Title: rab5aa (small monomeric GTPase) in Danio rerio [Q7ZUW5]

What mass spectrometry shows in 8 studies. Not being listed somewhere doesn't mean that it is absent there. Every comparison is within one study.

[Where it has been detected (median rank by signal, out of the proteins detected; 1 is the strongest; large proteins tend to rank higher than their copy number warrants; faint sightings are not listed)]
endothelial cells  #410 of 2000 (1 study)
sperm  #720 of 4700 (1 study)
eye  #700 of 2700 (1 study)
ventricle  #1600 of 5000 (1 study)
atrium  #1900 of 5300 (1 study)
PAC2 cells  #3100 of 6400 (1 study)
larval trunk  #3300 of 5700 (1 study)
liver  #3400 of 5200 (1 study)

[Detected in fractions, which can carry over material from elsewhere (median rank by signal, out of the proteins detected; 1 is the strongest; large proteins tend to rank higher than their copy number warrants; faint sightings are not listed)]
lens, nucleus  #230 of 1500 (1 study)
lens, cortex  #300 of 1600 (1 study)